**MYO6 Unconventional myosin-VI, Sus scrofa**

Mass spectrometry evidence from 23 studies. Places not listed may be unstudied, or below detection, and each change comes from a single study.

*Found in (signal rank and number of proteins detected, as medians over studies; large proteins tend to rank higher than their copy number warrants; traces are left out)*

  anterior pituitary cells — no. 190 of 6400 (1 study)
  longissimus dorsi muscle — no. 190 of 5100 (1 study)
  endometrium — no. 210 of 5100 (1 study)
  kidney — no. 270 of 3300 (1 study)
  oocytes — no. 240 of 1700 (1 study)
  caudate nucleus — no. 780 of 5100 (1 study)
  retina — no. 350 of 610 (1 study)
  pancreatic ductal organoids — no. 1400 of 8300 (1 study)
  cecum — no. 920 of 3500 (1 study)
  granulosa cells — no. 970 of 3700 (2 studies, 390 to 1600)
  stomach pylorus — no. 920 of 3000 (1 study)
  IPEC-J2 cells — no. 790 of 2000 (1 study)
  duodenum — no. 1100 of 3500 (1 study)
  lung lower lobe — no. 1100 of 3200 (1 study)
  proximal colon — no. 1100 of 3500 (1 study)
  cerebral cortex — no. 1300 of 4600 (1 study)
  jejunum — no. 1200 of 3500 (1 study)
  lung upper lobe — no. 1100 of 2900 (1 study)
  ileum — no. 1200 of 3300 (1 study)
  distal colon — no. 1300 of 3200 (1 study)
  glomerulus — no. 870 of 1400 (1 study)
  jejunum — no. 870 of 1300 (1 study)
  lung — no. 1900 of 4200 (2 studies, 1500 to 2300)
  pancreas — no. 2600 of 6500 (2 studies, 2000 to 3200)
  lung — no. 2300 of 4600 (1 study)
  left ventricle — no. 3000 of 5000 (1 study)
  right atrium — no. 3300 of 5200 (1 study)
  left atrium — no. 3600 of 5200 (1 study)

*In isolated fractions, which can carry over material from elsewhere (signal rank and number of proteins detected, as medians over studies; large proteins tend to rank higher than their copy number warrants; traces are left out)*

  seminal plasma, extracellular vesicles — no. 420 of 1800 (1 study)

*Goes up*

  born to hyperglycemic mothers vs born to normoglycemic mothers, in liver of 3-day-old wild-type piglets: 3-fold (n=9)
  6 months vs 0 months old, large-body Lijiang pigs, in longissimus dorsi muscle of large-body Lijiang pigs: 2-fold (n=3)
  6 months vs 0 months old, small-body Lijiang pigs, in longissimus dorsi muscle of small-body Lijiang pigs: 3.3-fold (n=3)